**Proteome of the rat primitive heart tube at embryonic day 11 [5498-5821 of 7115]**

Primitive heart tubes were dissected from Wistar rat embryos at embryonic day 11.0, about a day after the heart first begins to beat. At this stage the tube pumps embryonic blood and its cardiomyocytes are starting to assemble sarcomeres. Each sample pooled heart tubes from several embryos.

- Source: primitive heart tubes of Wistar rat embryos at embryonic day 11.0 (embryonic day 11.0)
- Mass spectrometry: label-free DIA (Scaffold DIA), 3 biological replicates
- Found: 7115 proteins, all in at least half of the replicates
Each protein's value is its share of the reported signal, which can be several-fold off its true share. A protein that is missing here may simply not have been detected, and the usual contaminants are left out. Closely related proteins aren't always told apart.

Camlg (Guided entry of tail-anchored proteins factor CAMLG): 3 ppm; Ska1 (SKA complex subunit 1): 3 ppm; Tdp1 (Tyrosyl-DNA phosphodiesterase 1): 3 ppm; Mtmr12 (Myotubularin-related protein 12): 3 ppm; Tmem189 (Transmembrane protein 189): 3 ppm; Coro6 (Coronin-6): 3 ppm; Ptprk (Protein-tyrosine-phosphatase): 3 ppm; Nckap5l (NCK-associated protein 5-like): 3 ppm; Ehbp1 (EH domain-binding protein 1): 3 ppm; Cd151 (CD151 antigen): 3 ppm; Irx4 (Iroquois homeobox 4): 2.9 ppm; Gzf1 (GDNF-inducible zinc finger protein 1): 2.9 ppm; Rnf34 (E3 ubiquitin-protein ligase RNF34): 2.9 ppm; Nfkb1 (Nuclear factor NF-kappa-B p105 subunit): 2.9 ppm; Plekhm2 (Pleckstrin homology and RUN domain-containing M2): 2.9 ppm; Aplp2 (Amyloid beta precursor like protein 2): 2.9 ppm; Acot11 (Acyl-CoA thioesterase 11): 2.9 ppm; Ralgapb (Ral GTPase-activating protein subunit beta): 2.9 ppm; Mpp7 (MAGUK p55 subfamily member 7): 2.9 ppm; Etnk1 (Ethanolamine kinase 1): 2.9 ppm; Vps37c (VPS37C subunit of ESCRT-I): 2.9 ppm; Faim (Fas apoptotic inhibitory molecule 1): 2.9 ppm; Hmgcs2 (Hydroxymethylglutaryl-CoA synthase, mitochondrial): 2.9 ppm; Cds2 (Phosphatidate cytidylyltransferase 2): 2.9 ppm.
Alkbh8 (Alkylated DNA repair protein alkB homolog 8): 2.9 ppm; Phkb (Phosphorylase b kinase regulatory subunit): 2.9 ppm; Lpcat4 (Lysophosphatidylcholine acyltransferase 4): 2.9 ppm; Lyrm9 (LYR motif-containing protein 9): 2.9 ppm; Kctd15 (Kctd15 protein): 2.9 ppm; Trafd1 (TRAF-type zinc finger domain-containing protein 1): 2.9 ppm; Selenoo (Selenoprotein O): 2.9 ppm; Znf354c (Zinc finger protein 354C): 2.9 ppm, detected in 2 of 3; Zfp347 (Zinc finger protein 347): 2.9 ppm; Fbxo5 (F-box only protein 5 (Predicted)): 2.9 ppm; Ech1 (Delta(3,5)-Delta(2,4)-dienoyl-CoA isomerase, mitochondrial): 2.9 ppm; Msra (Mitochondrial peptide methionine sulfoxide reductase): 2.9 ppm; F1LUD3 (Uncharacterized protein): 2.9 ppm; Ptprg (Protein-tyrosine-phosphatase): 2.9 ppm; Bin3 (Bridging integrator 3): 2.9 ppm; Gdpd1 (Lysophospholipase D GDPD1): 2.9 ppm; Polr3h (Polr3h protein): 2.9 ppm; Meis2 (Meis homeobox 2): 2.9 ppm; Usp37 (Ubiquitin carboxyl-terminal hydrolase): 2.9 ppm; Rbbp8 (DNA endonuclease RBBP8): 2.9 ppm; Mex3d (Mex-3 RNA-binding family member D): 2.9 ppm; Neurl4 (G protein pathway suppressor 2 (Predicted)): 2.9 ppm; Pak1 (Serine/threonine-protein kinase PAK 1): 2.9 ppm; Etv6 (ETS variant transcription factor 6): 2.9 ppm.
Pard3b (Par-3 family cell polarity regulator beta): 2.8 ppm; Arhgef11 (Rho guanine nucleotide exchange factor 11): 2.8 ppm; Arhgdib (Rho GDP dissociation inhibitor beta): 2.8 ppm; Clspn (Claspin): 2.8 ppm; Smad1 (Mothers against decapentaplegic homolog 1): 2.8 ppm; Ptprs (Receptor-type tyrosine-protein phosphatase S): 2.8 ppm; Flad1 (FAD synthase): 2.8 ppm; Crbn (Protein cereblon): 2.8 ppm; Pdzrn3 (E3 ubiquitin-protein ligase PDZRN3): 2.8 ppm; Nudt14 (Nudix (Nucleoside diphosphate linked moiety X)-type motif 14 (Predicted)): 2.8 ppm; Prmt9 (Protein arginine methyltransferase 9): 2.8 ppm; Abcc9 (ATP-binding cassette sub-family C member 9): 2.8 ppm; Sdc1 (Syndecan-1): 2.8 ppm; Casp2 (Caspase-2): 2.8 ppm; Mcat (Malonyl-CoA-acyl carrier protein transacylase): 2.8 ppm; Ercc6 (ERCC excision repair 6, chromatin-remodeling factor): 2.8 ppm; Chmp2a (Charged multivesicular body protein 2A): 2.8 ppm; Smn1 (Survival motor neuron protein): 2.8 ppm; Gata6 (Transcription factor GATA-6): 2.8 ppm; Ddx28 (RNA helicase): 2.8 ppm; Znhit2 (Zinc finger, HIT domain containing 2 (Predicted)): 2.8 ppm; Pick1 (PRKCA-binding protein): 2.8 ppm; Gan (Giant axonal neuropathy (Predicted)): 2.8 ppm; Tmem41b (Transmembrane protein 41B): 2.8 ppm.
Erg28 (Ergosterol biosynthesis 28 homolog): 2.8 ppm; Fam171a2 (Family with sequence similarity 171, member A2): 2.8 ppm; Tmem168 (Transmembrane protein 168): 2.8 ppm; Nsrp1 (Nuclear speckle splicing regulatory protein 1): 2.8 ppm; Mgat2 (Alpha-1,6-mannosyl-glycoprotein 2-beta-N-acetylglucosaminyltransferase): 2.8 ppm; Gstt2 (Glutathione S-transferase theta-2): 2.8 ppm; Dpp9 (Dipeptidyl peptidase 9): 2.8 ppm; Prkce (Protein kinase C epsilon type): 2.8 ppm; Tecrl (Steroid 5 alpha-reductase 2-like 2 (Predicted), isoform CRA_b): 2.8 ppm; Dact3 (Dishevelled-binding antagonist of beta-catenin 3): 2.8 ppm; Hdac5 (Histone deacetylase): 2.8 ppm; Shq1 (Protein SHQ1 homolog): 2.8 ppm; Bmper (BMP-binding endothelial regulator): 2.7 ppm; Fsd1l (Fibronectin type III and SPRY domain-containing 1-like): 2.7 ppm; Flcn (Folliculin): 2.7 ppm; Hkdc1 (Hexokinase): 2.7 ppm; Taf10 (Transcription initiation factor TFIID subunit 10): 2.7 ppm; Rfesd (Rieske (Fe-S) domain-containing): 2.7 ppm; Parp16 (Protein mono-ADP-ribosyltransferase PARP16): 2.7 ppm; Micu1 (Calcium uptake protein 1, mitochondrial): 2.7 ppm; Asf1b (ASF1 anti-silencing function 1 homolog B (S. cerevisiae)): 2.7 ppm; Khdrbs3 (KH domain-containing, RNA-binding, signal transduction-associated protein 3): 2.7 ppm; Traf6 (TNF receptor-associated factor 6): 2.7 ppm; Pgs1 (CDP-diacylglycerol--glycerol-3-phosphate 3-phosphatidyltransferase): 2.7 ppm.
Ralgps2 (Ral GEF with PH domain and SH3-binding motif 2): 2.7 ppm; Kctd5 (BTB/POZ domain-containing protein KCTD5): 2.7 ppm; Rgl2 (RAB2, member RAS oncogene family-like): 2.7 ppm; Thap12 (THAP domain-containing 12): 2.7 ppm; Pimreg (Fam64a protein): 2.7 ppm; B2m (Beta-2-microglobulin): 2.7 ppm; Vangl2 (Vang-like protein 2): 2.7 ppm; Ybx2 (Y box-binding protein 2): 2.7 ppm; Ccdc115 (Coiled-coil domain-containing 115): 2.7 ppm; Amn1 (Protein AMN1 homolog): 2.7 ppm; Coa5 (Cytochrome c oxidase assembly factor 5): 2.7 ppm; Dph7 (Diphthamide biosynthesis 7): 2.7 ppm; Sp2 (Sp2 protein): 2.7 ppm; Pef1 (Peflin): 2.7 ppm; Zmym5 (Zinc finger MYM-type containing 5): 2.7 ppm; Plek (Pleckstrin): 2.7 ppm; Khdc4 (Brings lots of money 7): 2.7 ppm; Cenpu (Centromere protein U): 2.7 ppm; Zzz3 (Zinc finger, ZZ-type-containing 3): 2.7 ppm; Anln (Anillin, actin-binding protein): 2.7 ppm; Cdk17 (Cyclin-dependent kinase 17): 2.6 ppm; Taok3 (Serine/threonine-protein kinase TAO3): 2.6 ppm; Kyat3 (Kynurenine--oxoglutarate transaminase 3): 2.6 ppm; Apbb1 (Amyloid beta precursor protein binding family B member 1): 2.6 ppm.
Klkb1 (Plasma kallikrein): 2.6 ppm; Glrx2 (Glutaredoxin-2, mitochondrial): 2.6 ppm; Ppm1d (Ppm1d protein): 2.6 ppm; Sp1 (Transcription factor Sp1): 2.6 ppm; Leng1 (Leukocyte receptor cluster (LRC) member 1 (Predicted)): 2.6 ppm; Ca4 (Carbonic anhydrase 4): 2.6 ppm; Ei24 (Etoposide-induced protein 2.4 homolog): 2.6 ppm; Baiap2 (BAR/IMD domain-containing adapter protein 2): 2.6 ppm; Stk10 (Serine/threonine-protein kinase 10): 2.6 ppm; Tubb4a (Tubulin beta chain): 2.6 ppm; Ift88 (Intraflagellar transport 88): 2.6 ppm; Gpt2 (alanine transaminase): 2.6 ppm; Rnf31 (RBR-type E3 ubiquitin transferase): 2.6 ppm; Pde4dip (Myomegalin): 2.6 ppm; Htatip2 (HIV-1 Tat interactive protein 2): 2.6 ppm; Kat2a (Histone acetyltransferase): 2.6 ppm; Gata4 (Transcription factor GATA-4): 2.6 ppm; Senp1 (SUMO-specific peptidase 1): 2.6 ppm; Tacc1 (Transforming, acidic coiled-coil-containing protein 1): 2.6 ppm; Pwwp2a (PWWP domain-containing 2A): 2.6 ppm; Ube3d (E3 ubiquitin-protein ligase E3D): 2.6 ppm; Brip1 (BRCA1-interacting helicase 1): 2.6 ppm; Prkx (Protein kinase, X-linked): 2.6 ppm; Prkd2 (Serine/threonine-protein kinase D2): 2.6 ppm.
Ndor1 (NADPH-dependent diflavin oxidoreductase 1): 2.6 ppm; Gtf2h3 (General transcription factor IIH subunit 3): 2.6 ppm; Pik3c2b (Phosphatidylinositol-4-phosphate 3-kinase): 2.6 ppm; Znf148 (Zinc finger protein 148): 2.6 ppm; Mgarp (Mitochondria-localized glutamic acid-rich protein): 2.6 ppm; Siae (Sialate O-acetylesterase): 2.6 ppm; Prkch (Protein kinase C eta type): 2.6 ppm; Vwa8 (von Willebrand factor A domain-containing 8): 2.6 ppm; Uxs1 (UDP-glucuronic acid decarboxylase 1): 2.6 ppm; Rgp1 (RGP1 homolog, RAB6A GEF complex partner 1): 2.6 ppm; Slc39a6 (Zinc transporter ZIP6): 2.6 ppm; Helq (Helicase, POLQ-like): 2.6 ppm; Pbx1 (PBX homeobox 1): 2.6 ppm; Banp (Protein BANP): 2.6 ppm; Zfp57 (Zinc finger protein 57): 2.6 ppm; Pde9a (High affinity cGMP-specific 3',5'-cyclic phosphodiesterase 9A): 2.6 ppm; Flt1 (Vascular endothelial growth factor receptor 1): 2.6 ppm; Sardh (Sarcosine dehydrogenase, mitochondrial): 2.6 ppm; Zfp606: 2.5 ppm; Fblim1 (Filamin binding LIM protein 1, isoform CRA_a): 2.5 ppm; Dffb (DNA fragmentation factor subunit beta): 2.5 ppm; Cthrc1 (Collagen triple helix repeat-containing protein 1): 2.5 ppm; Anxa4 (Annexin A4): 2.5 ppm; Cenpq (Centromere protein Q): 2.5 ppm.
Has2 (Hyaluronan synthase 2): 2.5 ppm; Nde1 (Nuclear distribution protein nudE homolog 1): 2.5 ppm; Amacr (Alpha-methylacyl-CoA racemase): 2.5 ppm; F1LSX0 (Peptidase S1 domain-containing protein): 2.5 ppm; Il6st (Interleukin-6 receptor subunit beta): 2.5 ppm; Ttc33 (Similar to osmosis responsive factor (Predicted), isoform CRA_a): 2.5 ppm; Igfbp3 (Insulin-like growth factor-binding protein 3): 2.5 ppm; Wdr81 (WD repeat-containing protein 81): 2.5 ppm; Med27 (Cofactor required for Sp1 transcriptional activation subunit 8): 2.5 ppm; Aagab (Alpha- and gamma-adaptin-binding protein p34): 2.5 ppm; Sec14l2 (SEC14-like protein 2): 2.5 ppm; Slc33a1 (Acetyl-coenzyme A transporter 1): 2.5 ppm; Bmp7 (Bone morphogenetic protein 7): 2.5 ppm; RGD1564855 (RuvB-like helicase): 2.5 ppm; Pycard (PYD and CARD domain-containing): 2.5 ppm; C2cd5 (C2 calcium-dependent domain-containing 5): 2.5 ppm; Coq3 (Ubiquinone biosynthesis O-methyltransferase, mitochondrial): 2.5 ppm; Tango6 (Transport and golgi organization 6 homolog): 2.5 ppm; M0R746 (Uncharacterized protein): 2.5 ppm; Wnt2 (Protein Wnt): 2.5 ppm; Ephx2 (Bifunctional epoxide hydrolase 2): 2.5 ppm; LOC100911674 (N-acetyltransferase domain-containing protein 1): 2.5 ppm; Klhl30 (Kelch-like family member 30): 2.5 ppm; Fut8 (Alpha-(1,6)-fucosyltransferase): 2.5 ppm.
Cnnm3 (Cyclin and CBS domain divalent metal cation transport mediator 3): 2.5 ppm; Brpf3 (Bromodomain and PHD finger containing, 3 (Predicted)): 2.5 ppm; Ddi1 (Protein DDI1 homolog 1): 2.5 ppm; Filip1l (Filamin A-interacting protein 1-like): 2.5 ppm; Med22 (Mediator of RNA polymerase II transcription subunit 22): 2.5 ppm; Reck (RCG54895, isoform CRA_a): 2.5 ppm; Rin3 (Ras and Rab interactor 3): 2.5 ppm; Dnajc16 (DnaJ homolog subfamily C member 16): 2.5 ppm; Gpld1 (Phosphatidylinositol-glycan-specific phospholipase D): 2.5 ppm; Bap1 (Ubiquitin carboxyl-terminal hydrolase BAP1): 2.5 ppm; Pex6 (Peroxisomal ATPase PEX6): 2.5 ppm; Sphk2 (RCG53912, isoform CRA_a): 2.5 ppm; Greb1l (GREB1-like retinoic acid receptor coactivator): 2.5 ppm; Ift80 (Intraflagellar transport protein 80 homolog): 2.5 ppm; Cactin (Cactin): 2.4 ppm; Ptpmt1 (Phosphatidylglycerophosphatase and protein-tyrosine phosphatase 1): 2.4 ppm; Dkk3 (Dickkopf WNT-signaling pathway inhibitor 3): 2.4 ppm; Gprasp3 (G protein-coupled receptor associated sorting protein 3): 2.4 ppm; Pias1 (Protein inhibitor of activated STAT 1 (Predicted)): 2.4 ppm; Tmem165 (Putative divalent cation/proton antiporter TMEM165): 2.4 ppm; Tbx5 (T-box transcription factor TBX5): 2.4 ppm; Acss3 (Acyl-CoA synthetase short-chain family member 3, mitochondrial): 2.4 ppm; LOC102555635 (Zinc finger protein 39-like): 2.4 ppm; Ssna1 (SS nuclear autoantigen 1): 2.4 ppm.
Numbl (Numb-like protein): 2.4 ppm; Rgs3 (Regulator of G-protein signaling 3): 2.4 ppm; Ptpn6 (Tyrosine-protein phosphatase non-receptor type 6): 2.4 ppm; Tasor2 (Transcription activation suppressor family member 2): 2.4 ppm; RGD1565641 (RGD1565641 (Predicted)): 2.4 ppm; Serpina10 (Protein Z-dependent protease inhibitor): 2.4 ppm; Dennd5b (DENN domain containing 5B): 2.4 ppm; Wipf1 (WAS/WASL-interacting protein family member 1): 2.4 ppm; Slc20a1 (Sodium-dependent phosphate transporter 1): 2.4 ppm; Hs6st2 (Heparan-sulfate 6-O-sulfotransferase): 2.4 ppm; Trub2 (Pseudouridylate synthase TRUB2, mitochondrial): 2.4 ppm; Ppp1r14c (Protein phosphatase 1 regulatory subunit 14C): 2.4 ppm; Mtus2 (Microtubule-associated scaffold protein 2): 2.4 ppm; Miga2 (Mitoguardin 2): 2.4 ppm; Rab27b (Ras-related protein Rab-27B): 2.4 ppm; Med13 (Mediator of RNA polymerase II transcription subunit 13): 2.4 ppm; Inpp5k (Inositol-polyphosphate 5-phosphatase): 2.4 ppm; Suox (Sulfite oxidase, mitochondrial): 2.4 ppm; Stim1 (Stromal interaction molecule 1): 2.4 ppm; Ubxn6 (UBX domain protein 6): 2.4 ppm; Fhip1b (FHF complex subunit HOOK-interacting protein 1B): 2.4 ppm; Rps6kc1 (Non-specific serine/threonine protein kinase): 2.4 ppm; Mnd1 (Meiotic nuclear division protein 1 homolog): 2.4 ppm; Krt7 (Keratin, type II cytoskeletal 7): 2.4 ppm.
Esrrg (Estrogen-related receptor gamma): 2.4 ppm; Gfer (FAD-linked sulfhydryl oxidase ALR): 2.4 ppm; Rbp7 (Retinol-binding protein 7): 2.4 ppm; Wipf3 (WAS/WASL-interacting protein family member 3): 2.4 ppm; Smcr8 (SMCR8-C9orf72 complex subunit): 2.4 ppm; Slc4a7 (Sodium bicarbonate cotransporter 3): 2.3 ppm; Foxp4 (Forkhead box P4): 2.3 ppm; RGD1306556 (KIAA1671 homolog): 2.3 ppm; Ensa (Alpha-endosulfine): 2.3 ppm; Rnf138 (E3 ubiquitin-protein ligase RNF138): 2.3 ppm; Tp53bp2 (Tumor protein p53-binding protein, 2): 2.3 ppm; C8g (Complement C8 gamma chain): 2.3 ppm; Tpk1 (Thiamine pyrophosphokinase): 2.3 ppm; Lpin2 (Phosphatidate phosphatase): 2.3 ppm; Tma16 (Translation machinery-associated protein 16): 2.3 ppm; Mrtfa (Myocardin-related transcription factor A): 2.3 ppm; Sulf1 (Extracellular sulfatase Sulf-1): 2.3 ppm; Znf423 (Zinc finger protein 423): 2.3 ppm; Trappc6b (Trafficking protein particle complex 6B): 2.3 ppm; Zfp787 (Similar to TTF-I interacting peptide 20): 2.3 ppm; Arl6ip4 (ADP-ribosylation factor-like protein 6-interacting protein 4): 2.3 ppm; Tk1 (Thymidine kinase, cytosolic): 2.3 ppm; Dnmt3b (DNA (cytosine-5-)-methyltransferase): 2.3 ppm; Rab8a (Ras-related protein Rab-8A): 2.3 ppm.
LOC102554315 (Zinc finger protein 596-like): 2.3 ppm; Ctnnal1 (Catenin (Cadherin associated protein), alpha-like 1 (Predicted)): 2.3 ppm; F9 (Coagulation factor IX): 2.3 ppm; Dph2 (2-(3-amino-3-carboxypropyl)histidine synthase subunit 2): 2.3 ppm; Hook1 (Hook homolog 1 (Drosophila) (Predicted)): 2.3 ppm; Smad6 (Mothers against decapentaplegic homolog): 2.3 ppm; Slc37a4 (Solute carrier family 37 member 4): 2.3 ppm; Ncor1 (Nuclear receptor corepressor 1): 2.3 ppm; Bmpr1a (Bone morphogenetic protein receptor type-1A): 2.3 ppm; Wdr76 (WD repeat domain 76): 2.3 ppm; Ctdnep1 (CTD nuclear envelope phosphatase 1): 2.3 ppm; Dnajb9 (DnaJ homolog subfamily B member 9): 2.3 ppm; Ncald (Neurocalcin-delta): 2.3 ppm; Fkrp (Ribitol-5-phosphate transferase): 2.3 ppm; Rab6b (RAB6B, member RAS oncogene family): 2.3 ppm; Rngtt (mRNA-capping enzyme): 2.3 ppm; Kif21b (Kinesin-like protein KIF21B): 2.3 ppm; F5 (Coagulation factor V): 2.3 ppm; Pomt2 (Dolichyl-phosphate-mannose--protein mannosyltransferase): 2.3 ppm; Lrrc8a (Volume-regulated anion channel subunit LRRC8A): 2.3 ppm; Erc2 (ERC protein 2): 2.3 ppm; Aldh1b1 (Aldehyde dehydrogenase X, mitochondrial): 2.3 ppm; AABR07018132.1 (LINE-1 retrotransposable element ORF1 protein): 2.3 ppm; AABR07013425.1 (LINE-1 retrotransposable element ORF1 protein): 2.3 ppm.
LOC100294508 (Dyslexia susceptibility 2-like): 2.3 ppm; Tmem101 (Transmembrane protein 101): 2.3 ppm; Smad3 (Mothers against decapentaplegic homolog 3): 2.3 ppm; Myof (Myoferlin): 2.3 ppm; Abcb6 (ATP-binding cassette sub-family B member 6): 2.2 ppm; Gramd4 (GRAM domain-containing 4): 2.2 ppm; LOC100911305 (Methionine--tRNA ligase): 2.2 ppm; Sall1 (Spalt-like transcription factor 1): 2.2 ppm; Fastkd1 (FAST kinase domains 1): 2.2 ppm; Wee1 (Wee1-like protein kinase): 2.2 ppm; Cic (Capicua transcriptional repressor): 2.2 ppm; Mvb12a (Multivesicular body subunit 12A): 2.2 ppm; Peli1 (E3 ubiquitin-protein ligase pellino homolog): 2.2 ppm; Map6 (Microtubule-associated protein 6): 2.2 ppm; Npnt (Nephronectin): 2.2 ppm; Lix1l (LIX1-like protein): 2.2 ppm; Wdtc1 (WD and tetratricopeptide repeats 1): 2.2 ppm; Otub2 (Ubiquitinyl hydrolase 1): 2.2 ppm; Adam9 (ADAM metallopeptidase domain 9): 2.2 ppm; Clstn1 (Calsyntenin-1): 2.2 ppm; Akr1b8 (Aldo-keto reductase family 1, member B8): 2.2 ppm; Dguok (Deoxyguanosine kinase): 2.2 ppm; Mecr (Enoyl-[acyl-carrier-protein] reductase, mitochondrial): 2.2 ppm; Mtpn (Myotrophin): 2.2 ppm.
LOC103694328 (Alanine and glycine-rich protein-like): 2.2 ppm; Exoc6b (Exocyst complex component): 2.2 ppm; Ube2j2 (Similar to Ubc6p homolog, isoform CRA_a): 2.2 ppm; Mettl17 (Methyltransferase-like 17): 2.2 ppm; Chd6 (Chromodomain-helicase-DNA-binding protein 6): 2.2 ppm; Exoc6 (Exocyst complex component 6): 2.2 ppm; Pank1 (Pantothenate kinase 1): 2.2 ppm; Agpat5 (1-acylglycerol-3-phosphate O-acyltransferase 5): 2.2 ppm; Rras (Ras-related protein R-Ras): 2.2 ppm; Itga4 (Integrin subunit alpha 4): 2.2 ppm; Myo1d (Unconventional myosin-Id): 2.2 ppm; Slc25a17 (Slc25a17 protein): 2.2 ppm.